**LOC_Os10g17454 – Os10g0321700 protein in Oryza sativa**

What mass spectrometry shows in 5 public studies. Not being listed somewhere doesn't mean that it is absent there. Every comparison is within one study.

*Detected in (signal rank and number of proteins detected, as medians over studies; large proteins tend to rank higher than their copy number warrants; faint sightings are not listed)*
- anther [no. 980 of 2000 (1 study)]
- leaf (Oryza sativa with Magnaporthe oryzae) [no. 1300 of 2300 (1 study)]
- shoot (Oryza sativa with Rhizoctonia solani) [no. 1900 of 4300 (1 study)]
- shoot [no. 1900 of 4300 (1 study)]
- leaf [no. 1800 of 2900 (3 studies, 470 to 4300)]